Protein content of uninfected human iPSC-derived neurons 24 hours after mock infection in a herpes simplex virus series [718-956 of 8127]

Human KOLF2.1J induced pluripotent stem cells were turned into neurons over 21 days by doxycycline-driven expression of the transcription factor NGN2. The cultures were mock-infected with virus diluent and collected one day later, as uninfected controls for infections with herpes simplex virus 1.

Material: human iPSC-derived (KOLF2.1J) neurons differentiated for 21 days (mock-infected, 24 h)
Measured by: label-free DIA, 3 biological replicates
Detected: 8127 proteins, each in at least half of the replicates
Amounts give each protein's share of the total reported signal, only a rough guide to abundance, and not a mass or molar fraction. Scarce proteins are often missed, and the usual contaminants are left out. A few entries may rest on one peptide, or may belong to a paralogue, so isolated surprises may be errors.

TMED2 [Q15363]: 0.019%; SNX12 [Q9UMY4]: 0.019%; SSBP1 [Q04837]: 0.018%; EIF3A [Q14152]: 0.018%; CPE [P16870]: 0.018%; ETF1 [P62495]: 0.018%; ETFB [P38117]: 0.018%; SYN1 [P17600]: 0.018%; SERPINH1 [P50454]: 0.018%; TMEM30A [Q9NV96]: 0.018%; CTNND2 [Q9UQB3]: 0.018%; HDGFL3/HDGFL2 [Q9Y3E1]: 0.018%; UBE2I [P63279]: 0.018%; ATXN10 [Q9UBB4]: 0.018%; SEPTIN9 [Q9UHD8]: 0.018%; HSD17B12 [Q53GQ0]: 0.018%.
PEPD [P12955]: 0.018%; ARFGEF1 [Q9Y6D6]: 0.018%; IMMT [Q16891]: 0.018%; COPB1 [P53618]: 0.018%; PABPC4 [Q13310]: 0.018%; IMPDH2 [P12268]: 0.018%; BZW2 [Q9Y6E2]: 0.018%; CD200 [P41217]: 0.018%; FBLL1 [A6NHQ2]: 0.018%; VKORC1L1 [Q8N0U8]: 0.018%; STRAP [Q9Y3F4]: 0.018%; IGF2BP2 [Q9Y6M1]: 0.018%; SNRPA1 [P09661]: 0.017%; PSMD6 [Q15008]: 0.017%; HNRNPH2 [P55795]: 0.017%; HARS1/HARS2 [P12081]: 0.017%.
PRKRA [O75569]: 0.017%; CKAP5 [Q14008]: 0.017%; ACTR1B [P42025]: 0.017%; RBM4B/RBM4 [Q9BQ04]: 0.017%; SNRPD1 [P62314]: 0.017%; UGP2 [Q16851]: 0.017%; EPB41L3 [Q9Y2J2]: 0.017%; NUDT21 [O43809]: 0.017%; COPB2 [P35606]: 0.017%; TMED9 [Q9BVK6]: 0.017%; IPO7 [O95373]: 0.017%; YKT6 [O15498]: 0.017%; U2AF1 [Q01081]: 0.017%; PSMA5 [P28066]: 0.017%; HMGB3 [O15347]: 0.017%; LSM4 [Q9Y4Z0]: 0.017%.
NES [P48681]: 0.017%; GNAI3 [P08754]: 0.017%; VPS26B [Q4G0F5]: 0.017%; UBE2L3/UBE2L5 [P68036]: 0.017%; MYH9 [P35579]: 0.017%; SYT11 [Q9BT88]: 0.017%; CBX5 [P45973]: 0.017%; CSTB [P04080]: 0.017%; DDB1 [Q16531]: 0.017%; UBE2D3/UBE2D2 [P61077]: 0.017%; HADHB [P55084]: 0.017%; PPP3CA [Q08209]: 0.017%; EIF4E [P06730]: 0.017%; GNAI1 [P63096]: 0.017%; ECH1 [Q13011]: 0.016%; PTBP2 [Q9UKA9]: 0.016%.
ARCN1 [P48444]: 0.016%; COX6C [P09669]: 0.016%; LPCAT1 [Q8NF37]: 0.016%; SAR1A [Q9NR31]: 0.016%; LMAN2 [Q12907]: 0.016%; YBX1/YBX3/YBX2 [P67809]: 0.016%; RO60 [P10155]: 0.016%; RDH11 [Q8TC12]: 0.016%; MAGOH/MAGOHB [P61326]: 0.016%; QPRT [Q15274]: 0.016%; ERP44 [Q9BS26]: 0.016%; VPS29 [Q9UBQ0]: 0.016%; ADISSP [Q9GZN8]: 0.016%; PARP1 [P09874]: 0.016%; NUDT3 [O95989]: 0.016%; LUC7L2 [Q9Y383]: 0.016%.
LCMT1 [Q9UIC8]: 0.016%; SAMM50 [Q9Y512]: 0.016%; RAB8A/RAB8B [P61006]: 0.016%; RPL5 [P46777]: 0.016%; SYNJ1 [O43426]: 0.016%; OPA1 [O60313]: 0.016%; QDPR [P09417]: 0.016%; RPS21 [P63220]: 0.016%; NCKAP1 [Q9Y2A7]: 0.016%; KARS1 [Q15046]: 0.016%; RAP1GDS1 [P52306]: 0.016%; DYNC1LI2 [O43237]: 0.016%; CCAR2 [Q8N163]: 0.016%; CTNND1 [O60716]: 0.016%; SAFB [Q15424]: 0.016%; CDIPT [O14735]: 0.016%.
MYO3B [Q8WXR4]: 0.016%; CORO7 [P57737]: 0.016%; KPNA3 [O00505]: 0.016%; MYO1B [O43795]: 0.016%; GNG2 [P59768]: 0.016%; CAB39L/CAB39 [Q9H9S4]: 0.016%; SMS [P52788]: 0.016%; UQCRC2 [P22695]: 0.016%; CEP170 [Q5SW79]: 0.016%; PFKL [P17858]: 0.016%; AGPAT1 [Q99943]: 0.016%; SUCLG1 [P53597]: 0.015%; SH3BGRL [O75368]: 0.015%; ATP6AP1 [Q15904]: 0.015%; NOVA1 [P51513]: 0.015%; PRPF19 [Q9UMS4]: 0.015%.
SRP9 [P49458]: 0.015%; MYO18A [Q92614]: 0.015%; LANCL2 [Q9NS86]: 0.015%; PDAP1 [Q13442]: 0.015%; DDTL/DDT [A6NHG4]: 0.015%; HMGCS1 [Q01581]: 0.015%; STX1B [P61266]: 0.015%; PRKG1 [Q13976]: 0.015%; SLC2A1 [P11166]: 0.015%; PSMD7 [P51665]: 0.015%; UQCRFS1/UQCRFS1P1 [P47985]: 0.015%; GAA [P10253]: 0.015%; LSS [P48449]: 0.015%; TMEM33 [P57088]: 0.015%; LYPLA1 [O75608]: 0.015%; WDR47 [O94967]: 0.015%.
PPP2R2A [P63151]: 0.015%; MTHFD1 [P11586]: 0.015%; ARF6 [P62330]: 0.015%; MYL12A/MYL12B/MYL9 [P19105]: 0.015%; EIF2S1 [P05198]: 0.015%; HDAC2 [Q92769]: 0.015%; TXNRD1 [Q16881]: 0.015%; PFKP [Q01813]: 0.015%; CPNE3 [O75131]: 0.015%; EIF4H [Q15056]: 0.015%; RBM39 [Q14498]: 0.015%; CBFB [Q13951]: 0.015%; SNCA [P37840]: 0.015%; SLC2A3/SLC2A14 [P11169]: 0.015%; PCYOX1 [Q9UHG3]: 0.015%; VTA1 [Q9NP79]: 0.015%.
MAP2K2/MAP2K1 [P36507]: 0.015%; PPP2R5E [Q16537]: 0.015%; OSBPL8 [Q9BZF1]: 0.015%; ACSL4 [O60488]: 0.015%; OGA [O60502]: 0.015%; CDK5 [Q00535]: 0.015%; DHCR7 [Q9UBM7]: 0.015%; ALDOC [P09972]: 0.015%; AP1G1 [O43747]: 0.015%; LAMP1 [P11279]: 0.015%; AP1M1 [Q9BXS5]: 0.015%; LMNB2 [Q03252]: 0.014%; IPO9 [Q96P70]: 0.014%; MTPN [P58546]: 0.014%; DCTN1 [Q14203]: 0.014%; UBFD1 [O14562]: 0.014%.
LARS1 [Q9P2J5]: 0.014%; MAP2K4 [P45985]: 0.014%; SF3B1 [O75533]: 0.014%; EEF1B2 [P24534]: 0.014%; FXR1 [P51114]: 0.014%; ITGB1 [P05556]: 0.014%; CNP [P09543]: 0.014%; TXNDC17 [Q9BRA2]: 0.014%; CARHSP1 [Q9Y2V2]: 0.014%; LYPLA2 [O95372]: 0.014%; EIF3E [P60228]: 0.014%; ANKFY1 [Q9P2R3]: 0.014%; CAMK2G [Q13555]: 0.014%; COX5B [P10606]: 0.014%; SSRP1 [Q08945]: 0.014%; DNAJA2 [O60884]: 0.014%.
MINK1/MAP4K4/TNIK [Q8N4C8]: 0.014%; VBP1 [P61758]: 0.014%; RPL19 [P84098]: 0.014%; GPS1 [Q13098]: 0.014%; UQCR10 [Q9UDW1]: 0.014%; CSNK2A3/CSNK2A1 [Q8NEV1]: 0.014%; SEC11A [P67812]: 0.014%; REEP5 [Q00765]: 0.014%; PSMB5 [P28074]: 0.014%; SRSF10 [O75494]: 0.014%; EIF4B [P23588]: 0.014%; BZW1 [Q7L1Q6]: 0.014%; DYNLRB1 [Q9NP97]: 0.014%; PIN1 [Q13526]: 0.013%; TIMM44 [O43615]: 0.013%; VCL [P18206]: 0.013%.
ABHD10 [Q9NUJ1]: 0.013%; GPX1 [P07203]: 0.013%; DPP3 [Q9NY33]: 0.013%; REEP1 [Q9H902]: 0.013%; OCIAD2 [Q56VL3]: 0.013%; NEDD4L [Q96PU5]: 0.013%; DENR [O43583]: 0.013%; GRHPR [Q9UBQ7]: 0.013%; PLCXD3 [Q63HM9]: 0.013%; CADM3 [Q8N126]: 0.013%; AMPD2 [Q01433]: 0.013%; UGGT1 [Q9NYU2]: 0.013%; MVD [P53602]: 0.013%; DAD1 [P61803]: 0.013%; NAP1L4 [Q99733]: 0.013%; SRSF9 [Q13242]: 0.013%.
NMT1 [P30419]: 0.013%; NAPA [P54920]: 0.013%; TMEFF1 [Q8IYR6]: 0.013%; LRRC40 [Q9H9A6]: 0.013%; API5 [Q9BZZ5]: 0.013%; EPRS1 [P07814]: 0.013%; RNPS1 [Q15287]: 0.013%; DYNC1I2 [Q13409]: 0.013%; RPS12 [P25398]: 0.013%; CARM1 [Q86X55]: 0.013%; GATD3 [P0DPI2]: 0.013%; RPS29 [P62273]: 0.013%; PSPC1 [Q8WXF1]: 0.013%; APEH [P13798]: 0.013%; CENPV [Q7Z7K6]: 0.013%; ATL1 [Q8WXF7]: 0.013%.
ATP2A2 [P16615]: 0.013%; POR [P16435]: 0.013%; SEC31A [O94979]: 0.013%; NDUFS4 [O43181]: 0.013%; STOML2 [Q9UJZ1]: 0.013%; IARS2 [Q9NSE4]: 0.013%; RANBP1 [P43487]: 0.013%; SLC7A5 [Q01650]: 0.013%; SET/SETSIP [Q01105]: 0.013%; TMPO [P42167]: 0.013%; CLASP1 [Q7Z460]: 0.013%; PRPF8 [Q6P2Q9]: 0.013%; HIP1 [O00291]: 0.013%; PHYHIPL [Q96FC7]: 0.013%; COPS4 [Q9BT78]: 0.013%.